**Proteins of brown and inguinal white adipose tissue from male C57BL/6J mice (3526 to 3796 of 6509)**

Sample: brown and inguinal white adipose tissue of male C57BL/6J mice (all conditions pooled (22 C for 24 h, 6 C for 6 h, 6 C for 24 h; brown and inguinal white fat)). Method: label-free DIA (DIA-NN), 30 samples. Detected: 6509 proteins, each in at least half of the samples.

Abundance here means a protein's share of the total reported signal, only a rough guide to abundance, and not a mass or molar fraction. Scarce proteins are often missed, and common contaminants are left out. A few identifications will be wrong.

| gene | abundance (ppm) | detected in |
| --- | --- | --- |
| Pde6d | 21 | 30/30 |
| Dpp8 | 21 | 30/30 |
| Ube2v1 | 21 | 30/30 |
| Pip4k2c | 21 | 30/30 |
| Arih1 | 21 | 30/30 |
| Fcho2 | 21 | 30/30 |
| F3 | 21 | 30/30 |
| Dtd1 | 21 | 30/30 |
| Dhx32 | 21 | 30/30 |
| Cebpa | 21 | 30/30 |
| Tram1 | 21 | 30/30 |
| Exoc2 | 21 | 30/30 |
| D17h6s53e | 21 | 30/30 |
| Prrc2c | 21 | 30/30 |
| Nfkbia | 21 | 30/30 |
| Cdc42ep1 | 21 | 30/30 |
| Myo1g | 21 | 29/30 |
| Gatb | 21 | 30/30 |
| Spart | 21 | 30/30 |
| Gnb5 | 21 | 30/30 |
| Vamp8 | 21 | 30/30 |
| Sipa1l1 | 21 | 30/30 |
| Zfpl1 | 21 | 30/30 |
| Ston1 | 21 | 25/30 |
| Jmjd7 | 21 | 29/30 |
| Add2 | 21 | 30/30 |
| Atg3 | 21 | 30/30 |
| Hectd1 | 21 | 30/30 |
| Rap2b | 21 | 30/30 |
| Shb | 20 | 29/30 |
| Rcn1 | 20 | 30/30 |
| Nucks1 | 20 | 30/30 |
| Setd7 | 20 | 30/30 |
| Kctd12b | 20 | 30/30 |
| Fam234a | 20 | 30/30 |
| Tcn2 | 20 | 30/30 |
| Rac2 | 20 | 30/30 |
| Dock2 | 20 | 30/30 |
| Nasp | 20 | 30/30 |
| Ank2 | 20 | 30/30 |
| Mia3 | 20 | 30/30 |
| Slc7a6 | 20 | 30/30 |
| Apcs | 20 | 29/30 |
| Cyria | 20 | 30/30 |
| Cdk6 | 20 | 30/30 |
| Vcpip1 | 20 | 30/30 |
| Armt1 | 20 | 30/30 |
| Dtd2 | 20 | 30/30 |
| Pik3ap1 | 20 | 30/30 |
| Rab24 | 20 | 30/30 |
| Smyd5 | 20 | 30/30 |
| Fmnl3 | 20 | 30/30 |
| Vps28 | 20 | 30/30 |
| Rnf14 | 20 | 30/30 |
| Fam98c | 20 | 30/30 |
| Tprg1l | 20 | 30/30 |
| Nup188 | 20 | 30/30 |
| Mrpl42 | 20 | 28/30 |
| Rnf114 | 20 | 30/30 |
| Pnkp | 20 | 30/30 |
| Cpsf7 | 20 | 30/30 |
| Ube3c | 20 | 30/30 |
| Mtmr2 | 20 | 30/30 |
| Map2k4 | 20 | 30/30 |
| Tmem263 | 20 | 30/30 |
| Wdr26 | 20 | 30/30 |
| Smim26 | 20 | 30/30 |
| Ppp3cb | 20 | 30/30 |
| Git1 | 20 | 30/30 |
| Tk2 | 20 | 30/30 |
| Sirt3 | 20 | 30/30 |
| Elac2 | 20 | 30/30 |
| Bcas3 | 20 | 30/30 |
| Rfk | 20 | 30/30 |
| Trpc7 | 20 | 30/30 |
| Cmc2 | 20 | 30/30 |
| Nfkb1 | 20 | 30/30 |
| Supt6h | 20 | 30/30 |
| Rgp1 | 20 | 30/30 |
| Uevld | 20 | 30/30 |
| Ulk1 | 20 | 27/30 |
| Scly | 20 | 30/30 |
| Slc30a9 | 20 | 30/30 |
| Dnajc2 | 20 | 30/30 |
| Cog4 | 20 | 30/30 |
| Stam2 | 20 | 30/30 |
| Pkn2 | 20 | 30/30 |
| Rpa1 | 20 | 30/30 |
| Tusc2 | 20 | 30/30 |
| Mcrip2 | 20 | 30/30 |
| Hs1bp3 | 20 | 30/30 |
| Hgfac | 20 | 30/30 |
| Map6 | 20 | 30/30 |
| Zfr | 20 | 30/30 |
| Usp15 | 19 | 30/30 |
| Syp | 19 | 30/30 |
| Bcl7b | 19 | 30/30 |
| Pbdc1 | 19 | 30/30 |
| Dtx3l | 19 | 30/30 |
| Mgl2 | 19 | 30/30 |
| Cmya5 | 19 | 30/30 |
| Cstf3 | 19 | 30/30 |
| Sec24d | 19 | 30/30 |
| Tmem87a | 19 | 30/30 |
| Wdr5 | 19 | 30/30 |
| Hbb-bh1 | 19 | 30/30 |
| Svs3a | 19 | 24/30 |
| Hykk | 19 | 30/30 |
| Itprid2 | 19 | 30/30 |
| Atg16l1 | 19 | 30/30 |
| Sh3pxd2a | 19 | 30/30 |
| Mff | 19 | 30/30 |
| Rabac1 | 19 | 30/30 |
| Hax1 | 19 | 30/30 |
| Gaa | 19 | 30/30 |
| Ptpn6 | 19 | 30/30 |
| Ncbp2as2 | 19 | 30/30 |
| Alg2 | 19 | 30/30 |
| Cyb5d2 | 19 | 30/30 |
| Fkbp11 | 19 | 26/30 |
| Psip1 | 19 | 30/30 |
| Ntan1 | 19 | 30/30 |
| Tspan9 | 19 | 30/30 |
| Sdf2 | 19 | 30/30 |
| Lgalsl | 19 | 30/30 |
| Tapt1 | 19 | 30/30 |
| Alox12 | 19 | 29/30 |
| Masp1 | 19 | 30/30 |
| Rab4a | 19 | 30/30 |
| Pdpr | 19 | 30/30 |
| Pym1 | 19 | 30/30 |
| Cnot9 | 19 | 30/30 |
| Rtn2 | 19 | 29/30 |
| Myo7a | 19 | 30/30 |
| Dsp | 19 | 24/30 |
| Dis3l2 | 19 | 30/30 |
| Tbcd | 19 | 30/30 |
| Enah | 19 | 30/30 |
| Osbpl8 | 19 | 30/30 |
| Rflnb | 19 | 30/30 |
| Sltm | 19 | 30/30 |
| Pgpep1 | 19 | 30/30 |
| Frg1 | 19 | 30/30 |
| Epn1 | 19 | 30/30 |
| Nek7 | 19 | 30/30 |
| Tsr2 | 19 | 30/30 |
| Pea15 | 19 | 30/30 |
| Ptk2 | 19 | 30/30 |
| Myef2 | 19 | 30/30 |
| S100a9 | 19 | 29/30 |
| Luzp1 | 19 | 30/30 |
| Shc1 | 19 | 30/30 |
| Slc43a3 | 19 | 30/30 |
| Ipo4 | 19 | 30/30 |
| Slc25a31 | 19 | 25/30 |
| Atp11c | 19 | 30/30 |
| Gsdmd | 19 | 30/30 |
| Ublcp1 | 19 | 30/30 |
| Nmt2 | 19 | 30/30 |
| Pkp4 | 19 | 30/30 |
| Tm7sf2 | 19 | 30/30 |
| Sema7a | 19 | 30/30 |
| Myd88 | 19 | 30/30 |
| Ppp4c | 19 | 30/30 |
| Gramd4 | 19 | 30/30 |
| Aplp2 | 19 | 30/30 |
| Dnajb6 | 19 | 30/30 |
| Eif2s3y | 19 | 30/30 |
| Zbtb20 | 19 | 30/30 |
| Epm2aip1 | 19 | 30/30 |
| Htt | 19 | 30/30 |
| Vps39 | 19 | 30/30 |
| Abraxas2 | 19 | 30/30 |
| Pam | 19 | 29/30 |
| Snx17 | 19 | 30/30 |
| Ovca2 | 19 | 30/30 |
| Mars2 | 19 | 30/30 |
| Cirbp | 19 | 28/30 |
| Sipa1l3 | 19 | 30/30 |
| Dbn1 | 19 | 30/30 |
| Prps2 | 19 | 27/30 |
| Lsm2 | 19 | 30/30 |
| Tbc1d22a | 19 | 30/30 |
| Numb | 19 | 30/30 |
| U2surp | 19 | 30/30 |
| Sp100 | 19 | 30/30 |
| Slc9a6 | 19 | 30/30 |
| Elmo1 | 19 | 30/30 |
| Map1b | 19 | 30/30 |
| Nup43 | 19 | 30/30 |
| Vps18 | 19 | 30/30 |
| Plxnb2 | 19 | 30/30 |
| Itpkb | 19 | 30/30 |
| Tubb4a | 19 | 30/30 |
| Chm | 19 | 30/30 |
| Nkiras2 | 19 | 30/30 |
| Tbc1d13 | 19 | 30/30 |
| Pde4d | 19 | 30/30 |
| Fn3k | 19 | 30/30 |
| Dnajc30 | 19 | 30/30 |
| C1s1 | 19 | 30/30 |
| Trip12 | 19 | 30/30 |
| Shtn1 | 19 | 30/30 |
| Prorsd1 | 19 | 30/30 |
| Golga7 | 18 | 30/30 |
| Srl | 18 | 25/30 |
| B3glct | 18 | 30/30 |
| Tcof1 | 18 | 30/30 |
| Gbp3 | 18 | 30/30 |
| Glb1l2 | 18 | 29/30 |
| Dolk | 18 | 30/30 |
| Gne | 18 | 30/30 |
| Trit1 | 18 | 30/30 |
| Gtf2f1 | 18 | 30/30 |
| Rpp30 | 18 | 30/30 |
| Pm20d1 | 18 | 30/30 |
| Hectd3 | 18 | 30/30 |
| Babam1 | 18 | 30/30 |
| Nxn | 18 | 30/30 |
| Ubxn4 | 18 | 30/30 |
| Fkbpl | 18 | 30/30 |
| Ciao3 | 18 | 30/30 |
| Txlna | 18 | 30/30 |
| Taok1 | 18 | 30/30 |
| Tle3 | 18 | 30/30 |
| Seh1l | 18 | 30/30 |
| Polr2l | 18 | 30/30 |
| Inpp5d | 18 | 30/30 |
| Brox | 18 | 30/30 |
| Nrbp2 | 18 | 30/30 |
| Stx5 | 18 | 30/30 |
| Vma22 | 18 | 27/30 |
| Txlng | 18 | 30/30 |
| Cnnm2 | 18 | 30/30 |
| Cdk11b | 18 | 30/30 |
| Cdc16 | 18 | 30/30 |
| Trim14 | 18 | 22/30 |
| Irf3 | 18 | 30/30 |
| Mrs2 | 18 | 29/30 |
| Gtpbp8 | 18 | 30/30 |
| Tomm34 | 18 | 30/30 |
| Manba | 18 | 30/30 |
| Arl15 | 18 | 30/30 |
| Mfge8 | 18 | 30/30 |
| Tlr3 | 18 | 30/30 |
| Eipr1 | 18 | 30/30 |
| Tmem104 | 18 | 28/30 |
| C1qtnf9 | 18 | 30/30 |
| Fig4 | 18 | 30/30 |
| Eml1 | 18 | 30/30 |
| Kif16b | 18 | 30/30 |
| Pdpk1 | 18 | 30/30 |
| Myo1f | 18 | 28/30 |
| Nudt14 | 18 | 30/30 |
| Cnpy4 | 18 | 30/30 |
| Dnajc1 | 18 | 30/30 |
| Tubb3 | 18 | 30/30 |
| Naip2 | 18 | 29/30 |
| Cd55 | 18 | 30/30 |
| Fndc1 | 18 | 30/30 |
| Tnnc2 | 18 | 16/30 |
| Trappc10 | 18 | 30/30 |
| Lrch3 | 18 | 30/30 |
| Trappc9 | 18 | 30/30 |
| Hgsnat | 18 | 30/30 |
| Smarce1 | 18 | 30/30 |
| Plp1 | 18 | 26/30 |
| Gmip | 18 | 21/30 |
| Sorcs2 | 18 | 30/30 |
| Hddc2 | 18 | 30/30 |
| Vps51 | 18 | 30/30 |